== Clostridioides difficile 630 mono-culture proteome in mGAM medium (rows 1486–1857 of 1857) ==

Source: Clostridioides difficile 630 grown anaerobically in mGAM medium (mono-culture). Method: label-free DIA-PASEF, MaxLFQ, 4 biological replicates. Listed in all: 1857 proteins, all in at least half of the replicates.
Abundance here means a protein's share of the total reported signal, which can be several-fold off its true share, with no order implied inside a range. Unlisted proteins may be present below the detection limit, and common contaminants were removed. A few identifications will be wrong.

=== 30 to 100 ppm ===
Gene,Protein name
acoC,Acetoin dehydrogenase E2 component (Dihydrolipoamide acetyltransferase)
addB,ATP-dependent helicase/deoxyribonuclease subunit B
aroA,3-phosphoshikimate 1-carboxyvinyltransferase
bglA5,"6-phospho-beta-glucosidase, bglA5"
bioB,Biotin synthase
cbiB,Cobalamin biosynthesis protein CobD
cbiQ,Energy-coupling factor transporter transmembrane protein EcfT
CD630_00200,Uncharacterized protein
CD630_01480,DUF4116 domain-containing protein
CD630_01680,Cyclic nucleotide-binding protein
CD630_01730,Lipoprotein
CD630_01950,NCAIR-mutase (PurE)-related protein
CD630_02050,"Transcription antiterminator, PTS operon regulator"
CD630_02830,"Transcription antiterminator, PTS operon regulator"
CD630_02870,"PTS system, mannose/fructose/sorbose IIB component"
CD630_03090,phosphoserine phosphatase
CD630_03360,"ABC-type transport system, ATP-binding protein"
CD630_04040,DUF1904 domain-containing protein
CD630_04220,"Conjugative transposon protein Tn1549-like, CTn2-Orf17"
CD630_04730,"Transcriptional regulator, MarR family"
CD630_04960,"Conjugative transposon protein DUF961 family Tn5397, CTn3-Orf23"
CD630_05160,Transcription antiterminator
CD630_05810,"Transcriptional regulator, TetR family"
CD630_05890,Uncharacterized protein
CD630_06271,Ferredoxin
CD630_06400,DUF3841 domain-containing protein
CD630_07070,Diguanylate kinase signaling protein
CD630_07550,Cell surface protein
CD630_07890,HEAT repeat domain-containing protein
CD630_08140,"Transcriptional regulator, GntR family"
CD630_08290,Metallo-beta-lactamase superfamily protein
CD630_08350,"Transcriptional regulator, MarR family"
CD630_08420,Uncharacterized protein
CD630_08430,"Glycosyl transferase, group 1"
CD630_08460,CGNR zinc finger domain-containing protein
CD630_09060,Phage DNA-binding protein
CD630_09461,Phage protein
CD630_09480,Phage major capsid protein
CD630_09772,Phage protein
CD630_09870,Phosphatase/hydrolase
CD630_10090,"Transcriptional regulator, GntR family"
CD630_10390,PD-(D/E)XK endonuclease-like domain-containing protein
CD630_11300,Lytic transglycosylase-like protein
CD630_11690,"Transcriptional regulator, GntR family"
CD630_11850,Diguanylate kinase signaling protein
CD630_12100,Uncharacterized protein
CD630_12511,UPF0122 protein CD630_12511
CD630_12830,UPF0297 protein CD630_12830
CD630_12980,Sporulation protein
CD630_13170,DegV family protein
CD630_13380,6-phospho-beta-glucosidase
CD630_13920,Endoribonuclease
CD630_13960,Amino acid amidase
CD630_14140,"Oxidoreductase, Fe-S subunit"
CD630_14220,"Transcriptional regulator, MerR family"
CD630_14350,UbiD family decarboxylase
CD630_14480,Nucleotidyltransferase domain-containing protein
CD630_14620,"Transcriptional regulator, GntR family"
CD630_14630,Uncharacterized protein
CD630_14760,Signaling protein
CD630_14920,histidine kinase
CD630_15560,Polysaccharide deacetylase
CD630_15570,Peptidylprolyl isomerase
CD630_15680,Spermatogenesis-associated protein 20-like TRX domain-containing protein
CD630_15790,histidine kinase
CD630_16870,Lipoprotein
CD630_16890,histidine kinase
CD630_17280,Uncharacterized protein
CD630_17281,Uncharacterized protein
CD630_17360,"Transcriptional regulator, HTH-type"
CD630_17730,YopA central domain-containing protein
CD630_18020,"Hydrolase, metallo-beta-lactamase superfamily"
CD630_18070,NADPH-dependent FMN reductase
CD630_19660,Acyl-CoA thioesterase
CD630_19840,"Hydrolase, NUDIX family"
CD630_19970,"Proline iminopeptidase (PIP), S33 family"
CD630_20210,Uncharacterized protein
CD630_20430,Hydrolase
CD630_20600,Lipid kinase
CD630_20620,DUF4003 domain-containing protein
CD630_20650,"Transcriptional regulator, beta-lactams repressor"
CD630_20760,Chromosome segregation protein
CD630_20870,Xanthine dehydrogenase
CD630_21220,Cations transporter
CD630_21270,Exported protein
CD630_21650,"Transcriptional regulator, HTH-type"
CD630_21870,Phage-related cell wall hydrolase
CD630_22120,"Transcriptional regulator, MarR family"
CD630_22360,"Glucokinase, ROK family"
CD630_22390,"Na+/solute symporter, SSS family"
CD630_22640,Uncharacterized protein
CD630_22790,Sugar-phosphate dehydrogenase
CD630_22890,Stage 0 sporulation protein A homolog
CD630_23770,"Hydrolase, NUDIX family"
CD630_23980,2-thiocytidine tRNA biosynthesis protein TtcA
CD630_24050,"Transcriptional regulator, MarR family"
CD630_24060,Lipoprotein
CD630_24070,Multidrug efflux pump
CD630_24080,Multidrug efflux pump
CD630_24130,NAD(P)-binding protein
CD630_24520,CRISPR-associated protein
CD630_24550,CRISPR-associated protein
CD630_24740,DNA polymerase III subunit delta
CD630_24760,Gnat family acetyltransferase
CD630_24840,cysteine-S-conjugate beta-lyase
CD630_24920,histidine kinase
CD630_25270,"Transcriptional regulator, TetR family"
CD630_25360,Stage 0 sporulation protein A homolog
CD630_25380,Lipoprotein
CD630_25400,Coenzyme A disulfide reductase
CD630_25550,"PTS system, fructose/mannitol-family IIB component"
CD630_25660,"PTS system, mannose-specfic IIA component"
CD630_26330,Fes-containing cyanobacterial-specific oxidoreductase
CD630_26370,histidine kinase
CD630_26691,Na(+)/H(+) antiporter
CD630_27180,"Peptidase C60B, sortase B"
CD630_27190,Polysaccharide deacetylase
CD630_27270,Membrane protein
CD630_27360,"Transcriptional regulator, LysR family"
CD630_28080,Bypass of forespore C C-terminal domain-containing protein
CD630_28140,"Transcriptional regulator, GntR family"
CD630_28220,"Glutamate carboxypeptidase, M20 family"
CD630_28250,Flavodoxin
CD630_28260,Oxidoreductase (Fad-binding domain)
CD630_28570,"Hydrolase, HAD superfamily, IA subfamily"
CD630_28630,"Transcriptional regulator, sigma-54-dependent"
CD630_28660,"Modulator of DNA gyrase, peptidase U62"
CD630_29280,Uncharacterized protein
CD630_29440,Phage essential recombination function protein
CD630_29480,Phage protein
CD630_29820,CRISPR-associated Cas6 family protein
CD630_29830,Helix-Turn-Helix DNA-binding protein
CD630_29880,Stage 0 sporulation protein A homolog
CD630_30390,ATPase
CD630_30620,"Transcriptional regulator, RpiR family"
CD630_30930,Gamma-glutamyl-gamma-aminobutyrate hydrolase
CD630_30940,"Transcriptional regulator, sigma-54-dependent"
CD630_31110,Transcriptional regulator
CD630_31230,4fe-4s binding domain protein
CD630_31430,ThiJ/pfpI family protein
CD630_31450,Serine-aspartate repeat-containing protein SdrF
CD630_31630,DUF1877 family protein
CD630_31890,NADPH-dependent FMN reductase
CD630_32360,Probable membrane transporter protein
CD630_32650,Stage 0 sporulation protein A homolog
CD630_32980,ATP/GTP-binding protein
CD630_33990,Putative gluconeogenesis factor
CD630_34010,Phosphoesterase
CD630_34080,DNA mismatch repair ATPase MutS
CD630_34500,Oxidoreductase with NAD(P)-binding Rossmann-fold domain
CD630_34520,"Transcriptional regulator, GntR family"
CD630_34570,Uncharacterized protein
CD630_34860,Membrane protein
CD630_35100,Membrane protein
CD630_35680,Veg protein
CD630_35720,Uncharacterized protein
CD630_35820,RNA pseudouridylate synthase
CD630_36020,ATPase
CD630_36150,"Transcriptional regulator, MerR family"
CD630_36170,DUF2268 domain-containing protein
CD630_36180,PhnB-like domain-containing protein
CD630_36220,Alkylphosphonate utilization protein
CD630_36250,Signaling protein
CD630_36380,LVIVD repeat protein
cdd,Cytidine deaminase
cheR,protein-glutamate O-methyltransferase
cotE,Peroxiredoxin
cwp23,Cell wall-binding protein cwp23
dacF,serine-type D-Ala-D-Ala carboxypeptidase
def1,Peptide deformylase
dltD,Protein DltD
effR,"Transcriptional regulator, MarR family"
etfB4,Electron transfer flavoprotein small subunit
flgG1,Flagellar hook-basal body complex protein FlgG1
flhG,Flagellar number regulator FlhG
fliP,Flagellar biosynthetic protein FliP
garK,Glycerate kinase
glgB,"1,4-alpha-glucan branching enzyme"
glgP,"Alpha-1,4 glucan phosphorylase"
hcp,Hydroxylamine reductase
hemK,Release factor glutamine methyltransferase
hisG,ATP phosphoribosyltransferase
hisZ,ATP phosphoribosyltransferase regulatory subunit
hydD,Hydrolase
hydR,"Transcriptional regulator, TetR family"
kdpE,Stage 0 sporulation protein A homolog
mapA,Maltose phosphorylase/glycosyl hydrolase/vacuolar acid trehalase
mgtA,"Magnesium-transporting ATPase, P-type 1"
mgtA1,"Magnesium-transporting ATPase, P-type 1"
moaC,Cyclic pyranopterin monophosphate synthase
mobB,Molybdopterin-guanine dinucleotide biosynthesis protein B
mraY,Phospho-N-acetylmuramoyl-pentapeptide-transferase
mtlR,"Transcription antiterminator, PTS operon regulator"
mviN,Probable lipid II flippase MurJ
nadA,Quinolinate synthase
nagA,N-acetylglucosamine-6-phosphate deacetylase
oppB,"ABC-type transport system, oligopeptide-family permease"
pheA,Bifunctional chorismate mutase/prephenate dehydratase
polC,DNA polymerase III PolC-type
ppnK,NAD kinase
prfB,Peptide chain release factor 2
rbsK,Ribokinase
recG,ATP-dependent DNA helicase RecG
recQ,DNA helicase RecQ
rgaR,Stage 0 sporulation protein A homolog
rnz,Ribonuclease Z
scoC,HPr kinase/phosphorylase
SecY,Protein translocase subunit SecY
sleC,Spore cortex-lytic enzyme pre-pro-form
smpB,SsrA-binding protein
soj,Sporulation initiation inhibitor protein Soj
spaR,Stage 0 sporulation protein A homolog
speE,Polyamine aminopropyltransferase
spoIIP,Stage II sporulation protein P
spoVFB,Dipicolinate synthase subunit B
ssuA2,"ABC-type transport system, sulfonate-family extracellular solute-binding protein"
tadA,tRNA-specific adenosine deaminase

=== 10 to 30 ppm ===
Gene,Protein name
acpS,Holo-[acyl-carrier-protein] synthase
azoR,FMN dependent NADH:quinone oxidoreductase
bglF1,"PTS system, beta-glucoside-specific IIABC component, bglF1"
cbiG,Cobalamin biosynthesis protein CbiG
cbiT,Cobalt-precorrin-6Y C(15)-methyltransferase
CD630_00181,Uncharacterized protein
CD630_00350,Transcriptional regulator
CD630_01210,Thiosulfate sulfurtransferase
CD630_01990,Membrane-associated nucleotidase
CD630_03500,Nucleotidase
CD630_03520,"Transcriptional regulator, RmlC-type"
CD630_03530,D-aminoacyl-tRNA deacylase
CD630_03590,"RNA polymerase sigma factor Tn916-like,CTn1-Orf4"
CD630_04860,Stage 0 sporulation protein A homolog
CD630_04990,"Replication initiation factor Tn5397,CTn3-Orf20"
CD630_05100,"RNA polymerase sigma factor Tn5397,CTn3-Orf7"
CD630_05150,serine-type D-Ala-D-Ala carboxypeptidase
CD630_05640,endopeptidase La
CD630_05690,Lipoprotein
CD630_05820,Phosphoenolpyruvate synthase
CD630_06290,"Transcriptional regulator, Crp family"
CD630_06550,Beta-lactamase-like protein
CD630_06642,DUF3795 domain-containing protein
CD630_06970,Regulator of K+ conductance
CD630_06980,"tRNA/rRNA methyltransferase, SpoU"
CD630_07490,DNA 3'-5' helicase
CD630_08060,"Transcriptional regulator, sigma-54-dependent"
CD630_08110,Signaling protein
CD630_09720,Cell wall hydrolase/autolysin
CD630_10130,Stage 0 sporulation protein A homolog
CD630_10660,Uncharacterized protein
CD630_10970,"ABC-type transport system, multidrug-family ATP-binding protein Tn1549-like, CTn4-Orf28"
CD630_12690,Stage 0 sporulation protein A homolog
CD630_12940,"Membrane-associated peptidase, M25 family"
CD630_13370,"Transcriptional regulator, RpiR family"
CD630_13420,Ribonuclease
CD630_14310,DNA 5'-3' helicase
CD630_14320,Ribonuclease H
CD630_14410,Membrane protein
CD630_14660,"ABC-type transport system, ATP-binding protein"
CD630_16170,"Transcriptional regulator, GntR family"
CD630_16400,ATP/GTP-binding protein
CD630_16850,Binding protein
CD630_16920,"Transcriptional regulator, ArsR family"
CD630_16940,Uncharacterized protein
CD630_17520,"Transcriptional regulator, TetR family"
CD630_17980,"Transcriptional regulator, LysR family"
CD630_18270,"Transcriptional regulator, MarR family"
CD630_20220,Plasmid replication protein RepL domain-containing protein
CD630_20420,"Transcriptional regulator, TetR family"
CD630_20940,Restriction enzyme
CD630_21151,DUF1450 domain-containing protein
CD630_21210,Flavin reductase like domain-containing protein
CD630_21450,DNA mismatch repair protein
CD630_21700,cNMP-binding regulatory protein
CD630_21800,DEAD-like helicase
CD630_21900,Cyclomaltodextrinase (Maltogenic alpha-amylase) (Cyclomaltodextrin dextrin-hydrolase (Decyclizing))
CD630_22070,Flavodoxin
CD630_22370,Sialate O-acetylesterase domain-containing protein
CD630_22420,Zinc ribbon domain-containing protein
CD630_22530,"Transcriptional regulator, GntR family"
CD630_22550,Uncharacterized protein
CD630_22710,"Transcription antiterminator, PTS operon regulator"
CD630_24090,Uncharacterized protein
CD630_24660,tRNA-nucleotidyltransferase/Poly(A) polymerase family member
CD630_24820,Lipoprotein
CD630_25070,Transglutaminase-like domain-containing protein
CD630_25410,L-cystine uptake protein TcyP
CD630_25520,Phosphosugar isomerase
CD630_25930,"ABC-type transport system,pristinamycin/multidrug-family ATP-binding protein"
CD630_26200,RNA-binding cell division protein
CD630_27000,"Transcriptional regulator, sigma-54 dependent"
CD630_27060,HIRAN domain-containing protein
CD630_27120,DUF3800 domain-containing protein
CD630_27210,histidine kinase
CD630_27290,Regulator of the sigma(E) factor
CD630_27380,Cytosine permease
CD630_27470,Ubiquinone biosynthesis protein
CD630_27540,Diguanylate kinase signaling protein
CD630_27900,LmbE-like deacetylase
CD630_28550,NAD(P)-binding oxidoreductase
CD630_28580,Membrane protein
CD630_28670,"Regulatory protease, U62 family"
CD630_29390,Phage protein
CD630_29460,Phage protein
CD630_30340,"Transcriptional regulator, TrmB family"
CD630_31090,Pentose-5-phosphate 3-epimerase
CD630_31200,"Transcriptional regulator, AbrB family"
CD630_31562,Uncharacterized protein
CD630_31650,DNA alkylation repair protein
CD630_31820,D-aminoacylase
CD630_32030,Stage 0 sporulation protein A homolog
CD630_32100,Iron-sulfur flavoprotein
CD630_32480,Polysaccharide deacetylase
CD630_32540,"Peptidase, S8 or S52 family"
CD630_32570,Polysaccharide deacetylase
CD630_33320,"Transcriptional regulator, TetR family Tn916-like, CTn6-Orf8"
CD630_33870,"Conjugative transposon protein Tn916-like, CTn7-Orf24"
CD630_34780,"Selenium-dependent molybdenum hydroxylase system protein, YqeB family"
CD630_35260,"ABC-type transport system, iron-family permease"
CD630_35450,HD domain-containing protein
CD630_35990,histidine kinase
CD630_36160,Na(+)/H(+) antiporter
CD630_36320,"Isochorismatase (2,3 dihydro-2,3 dihydroxybenzoate synthase)"
CD630_36400,Ribokinase family sugar kinase
CD630_36420,Selenocysteine synthase
cls,Cardiolipin synthase
cotB,Spore coat protein CotB
cwp20,Cell surface protein putative penicillin-binding protein cwp20
cwp26,Cell surface protein cwp26
dltB,Teichoic acid D-alanyltransferase
EndoA,mRNA interferase
eutW,histidine kinase
fliS2,Flagellar protein FliS2
fliZ,Flagellar protein FliZ
folB,"7,8-dihydroneopterin aldolase"
garR,Tartronate semialdehyde reductase
hisD,Histidinol dehydrogenase
ilvC,Ketol-acid reductoisomerase (NADP(+))
iscR,"Transcriptional regulator, Rrf2 family (Transcriptional regulator of cysteine biosynthesis)"
ispD,2-C-methyl-D-erythritol 4-phosphate cytidylyltransferase
mobA,Probable molybdenum cofactor guanylyltransferase
motB,Flagellar motor rotation protein MotB (Chemotaxis protein MotB)
nfo,Probable endonuclease 4
panC,Pantothenate synthetase
prdE,Proline reductase PrdE
priA,Replication restart protein PriA
recD2,ATP-dependent RecD2 DNA helicase
rng,Ribonuclease G (RNase G) (Cytoplasmic axial filament protein)
rnpA,Ribonuclease P protein component
ruvA,Holliday junction branch migration complex subunit RuvA
sigA2,RNA polymerase sigma factor
spoIIIAA,Stage III sporulation protein AA
ssuB,"ABC-type transport system, sulfonates-family ATP-binding protein"
thiC,Phosphomethylpyrimidine synthase
trmD,tRNA (guanine-N(1)-)-methyltransferase
uppP1,Undecaprenyl-diphosphatase 1
xylA,Xylose isomerase
xylR,"Transcriptional regulator, Xylose repressor"
zmp1,Pro-Pro endopeptidase

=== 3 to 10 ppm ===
Gene,Description
CD630_01340,"Transcription antiterminator, PTS operon regulator"
CD630_02810,Uncharacterized protein
CD630_04620,Stage 0 sporulation protein A homolog
CD630_06830,"Transcriptional regulator, LacI family"
CD630_10740,"PTS system, mannose/fructose/sorbose IIA component"
CD630_13810,"Transcriptional regulator, TetR family"
CD630_15840,"Transcriptional regulator, repressor ROK family"
CD630_21750,"ABC-type transport system,cystine/aminoacid-family permease"
CD630_24890,"Transcription antiterminator, PTS operon regulator"
CD630_26930,Sodium:dicarboxylate symporter family protein
CD630_27991,Six-cysteine peptide SCIFF
CD630_36210,Pentapeptide repeat protein
CD630_36230,"ABC-type transport system, ATP-binding protein"
coaE,Dephospho-CoA kinase
spoVAD,Stage V sporulation protein AD